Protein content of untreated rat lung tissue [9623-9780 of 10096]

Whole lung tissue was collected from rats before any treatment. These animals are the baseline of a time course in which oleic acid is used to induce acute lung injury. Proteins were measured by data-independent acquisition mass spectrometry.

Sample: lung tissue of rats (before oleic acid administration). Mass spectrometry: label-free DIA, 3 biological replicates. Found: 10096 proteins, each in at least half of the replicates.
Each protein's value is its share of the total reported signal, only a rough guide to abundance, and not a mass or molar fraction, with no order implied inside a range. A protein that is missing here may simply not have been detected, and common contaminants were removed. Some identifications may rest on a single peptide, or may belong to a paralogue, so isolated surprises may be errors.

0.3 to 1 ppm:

| Gene | Protein |
| --- | --- |
| AABR07065808.1 | Ig-like domain-containing protein |
| Abcd4 | ATP binding cassette subfamily D member 4 |
| Afg2b | ATPase family gene 2 protein homolog B |
| Alg8 | Alpha-1,3-glucosyltransferase |
| Armc7 | Armadillo repeat containing 7 |
| Armcx4 | Armadillo repeat containing, X-linked 4 |
| Bank1 | B-cell scaffold protein with ankyrin repeats 1 |
| Bcorl1 | BCL6 co-repressor-like 1 |
| Bmp6 | Bone morphogenetic protein 6 |
| C18h5orf63 | Glutaredoxin-like protein |
| C8h19orf38 | cDNA sequence AB124611 |
| Cables1 | Cdk5 and Abl enzyme substrate 1 |
| Camk2a | Calcium/calmodulin-dependent protein kinase type II subunit alpha |
| Capn15 | Calpain 15 |
| Ccdc125 | Coiled-coil domain containing 125 |
| Ccdc15 | Coiled-coil domain containing 15 |
| Ccdc170 | Coiled-coil domain containing 170 |
| Cd226 | CD226 molecule |
| Cd300lf | CMRF35-like molecule 1 |
| Cdk5rap1 | Mitochondrial tRNA methylthiotransferase CDK5RAP1 |
| Cep19 | Centrosomal protein of 19 kDa |
| Cep57 | Centrosomal protein of 57 kDa |
| Cep83 | Centrosomal protein of 83 kDa |
| Cfap126 | Protein Flattop |
| Cfap77 | Cilia and flagella associated protein 77 |
| Cfap95 | Cilia and flagella associated protein 95 |
| Chd1 | DNA helicase |
| Cir1 | Corepressor interacting with RBPJ 1 |
| Clec12a | C-type lectin domain family 12 member A |
| Clec4a2 | C-type lectin domain family 4, member A2 |
| Cntnap1 | Contactin-associated protein 1 |
| Cracd | Capping protein inhibiting regulator of actin dynamics |
| Cstpp1 | Centriolar satellite-associated tubulin polyglutamylase complex regulator 1 |
| Cyb5d2 | Neuferricin |
| Dcaf12 | DDB1 and CUL4 associated factor 12 |
| Def8 | Differentially expressed in FDCP 8 homolog |
| Defa | Neutrophil antibiotic peptide NP-2 |
| Det1 | DET1 partner of COP1 E3 ubiquitin ligase |
| Dlgap1 | Disks large-associated protein 1 |
| Dolpp1 | Dolichyldiphosphatase |
| Ect2l | Epithelial cell transforming 2 like |
| Edem2 | alpha-1,2-Mannosidase |
| Elavl4/Elavl2 | ELAV-like protein 4 |
| ENSRNOG00000066358 | Nuclear export mediator factor |
| ENSRNOG00000066526 | WD repeat domain 25 |
| ENSRNOG00000068865 | Ig-like domain-containing protein |
| ENSRNOG00000070681 | 60S ribosomal protein L7a |
| Etv3 | ETS variant transcription factor 3 |
| Fdx1 | Adrenodoxin, mitochondrial |
| Fgl1 | Fibrinogen-like protein 1 |
| Gas2l2 | GAS2-like protein 2 |
| Gbp6-ps2 | Guanylate binding protein 6, pseudogene 2 |
| Gins3 | DNA replication complex GINS protein PSF3 |
| Gm56451 | Predicted gene, 56451 |
| Gna15 | Guanine nucleotide-binding protein subunit alpha-15 |
| Grk3 | G protein-coupled receptor kinase 3 |
| Gspt2 | G1 to S phase transition 2 |
| H3-3b | Histone H3.3 |
| Hlx | H2.0-like homeobox protein |
| Hsh2d | Hematopoietic SH2 domain containing |
| Igsf1 | Immunoglobulin superfamily member 1 |
| Igsf5 | Immunoglobulin superfamily member 5 |
| Immp1l | Mitochondrial inner membrane protease subunit |
| Jag2 | Protein jagged-2 |
| Kat14 | Lysine acetyltransferase 14 |
| Kcnh2 | Voltage-gated inwardly rectifying potassium channel KCNH2 |
| Kcnrg | Potassium channel regulator |
| Kif23 | Kinesin-like protein |
| Kif27 | Kinesin-like protein KIF27 |
| Kif2c | Kinesin-like protein KIF2C |
| Kl | Klotho |
| Lbhd2 | LBH domain containing 2 |
| Lcor | Ligand dependent nuclear receptor corepressor |
| Lcorl | Ligand dependent nuclear receptor corepressor-like |
| Lratd1 | Fam84a protein |
| Lrrc71 | Leucine rich repeat containing 71 |
| Magee1 | Melanoma-associated antigen E1 |
| Map9 | Microtubule-associated protein 9 |
| Matn2 | Matrilin 2 |
| Mbd1 | Methyl-CpG binding domain protein 1 |
| Mbtd1 | Mbt domain containing 1 |
| Med9 | Mediator of RNA polymerase II transcription subunit 9 |
| Megf6 | Multiple epidermal growth factor-like domains protein 6 |
| Mief2 | Mitochondrial elongation factor 2 |
| Mis12 | Protein MIS12 homolog |
| Mlx | MAX dimerization protein MLX |
| Mmp25 | Matrix metallopeptidase 25 |
| Mob3c | MOB kinase activator 3C |
| Mphosph10 | U3 small nucleolar ribonucleoprotein protein MPP10 |
| Mycbpap | MYCBP-associated protein |
| Nefh | Neurofilament heavy polypeptide |
| Nek8 | Serine/threonine-protein kinase Nek8 |
| Nol8 | Nucleolar protein 8 |
| Nr1d2 | Nuclear receptor subfamily 1 group D member 2 |
| Nrcam | Neuronal cell adhesion molecule |
| Nrros | Transforming growth factor beta activator LRRC33 |
| Nudt7 | Nudix hydrolase 7 |
| Odf4 | Outer dense fiber protein 4 |
| Olfml2b | Olfactomedin-like 2B |
| Pdpn | Podoplanin |
| Phf11bl1 | PHD-type domain-containing protein |
| Plaur | Urokinase plasminogen activator surface receptor |
| Pole | DNA polymerase epsilon catalytic subunit |
| Polr1e | RNA polymerase I subunit E |
| Ppm1e | Protein phosphatase 1E |
| Prelid3b | PRELI domain containing protein 3B |
| Prr15 | Proline rich 15 |
| Ptgdr2 | Prostaglandin D2 receptor 2 |
| Pts | 6-pyruvoyl tetrahydrobiopterin synthase |
| R3hdm4 | R3H domain containing 4 |
| Rab42 | RAB42, member RAS oncogene family |
| Rasef | RAS and EF hand domain containing |
| Rbbp8nl | RBBP8 N-terminal like |
| Rhoh | Ras homolog family member H |
| Rnf121 | Ring finger protein 121 |
| Rnf169 | RING-type E3 ubiquitin transferase |
| Rnf34 | E3 ubiquitin-protein ligase RNF34 |
| Rnf6 | Ring finger protein 6 |
| Rsph10b | Radial spoke head 10 homolog B |
| Rsph14 | Radial spoke head 14 homolog |
| Rup2l2 | Uncharacterized LOC103693047 |
| Ryr1 | Ryanodine receptor 1 |
| Sdhaf3 | Succinate dehydrogenase assembly factor 3, mitochondrial |
| Sfrp1 | Secreted frizzled-related protein 1 |
| Slc38a9 | Neutral amino acid transporter 9 |
| Slc39a11 | Zinc transporter ZIP11 |
| Slc43a2 | Large neutral amino acids transporter small subunit 4 |
| Slc4a10 | Sodium-driven chloride bicarbonate exchanger |
| Slc9a7 | Sodium/hydrogen exchanger |
| Sntn | Sentan, cilia apical structure protein |
| Sp140 | SP140 nuclear body protein |
| Spcs3 | Signal peptidase complex subunit 3 |
| St8sia4 | ST8 alpha-N-acetyl-neuraminide alpha-2,8-sialyltransferase 4 |
| Syt1 | Synaptotagmin-1 |
| Tatdn2 | TatD DNase domain containing 2 |
| Tceal5 | Transcription elongation factor A like 5 |
| Tceanc | Transcription elongation factor A N-terminal and central domain containing |
| Tcf20 | Transcription factor 20 |
| Tfpi | Tissue factor pathway inhibitor |
| Thyn1 | Thymocyte nuclear protein 1 |
| Tmem47 | Transmembrane protein 47 |
| Trem3 | Triggering receptor expressed on myeloid cells 3 |
| Trim37 | Tripartite motif-containing 37 |
| Trim54 | Tripartite motif-containing protein 54 |
| Trim58 | Tripartite motif-containing 58 |
| Ttc29 | Tetratricopeptide repeat protein 29 |
| Ube3d | E3 ubiquitin-protein ligase E3D |
| Vsig4 | V-set and immunoglobulin domain containing 4 |
| Wnt7a | Protein Wnt |
| Zcchc14 | Zinc finger CCHC-type containing 14 |
| Zdhhc12 | Palmitoyltransferase ZDHHC12 |
| Zfp526 | Zinc finger protein 526 |
| Zfp57 | Zinc finger protein 57 |
| Zfp655 | Zinc finger protein 655 |
| Zfx | Zinc finger protein X-linked |
| Zmiz1 | Zinc finger, MIZ-type containing 1 |
| Zwilch | Protein zwilch |
| Zzz3 | Zinc finger, ZZ-type containing 3 |